ST 27:1;O;S

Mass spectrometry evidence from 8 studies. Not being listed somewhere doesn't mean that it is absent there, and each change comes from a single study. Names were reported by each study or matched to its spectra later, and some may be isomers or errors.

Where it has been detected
- liver (Mus musculus) [3 studies]
- A549 cells (Homo sapiens) [1 study]
- A549 cells (Homo sapiens with Rickettsia parkeri) [1 study]
- blood plasma (Homo sapiens) [1 study]
- adipose tissue (Mus musculus) [1 study]
- blood serum (Mus musculus) [1 study]
- white adipose tissue (Mus musculus) [1 study]
- liver tumor (Mus musculus) [1 study]
- blood plasma (Rattus norvegicus) [1 study]

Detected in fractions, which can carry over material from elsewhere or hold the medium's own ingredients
- heart, mitochondria (Mus musculus) [1 study]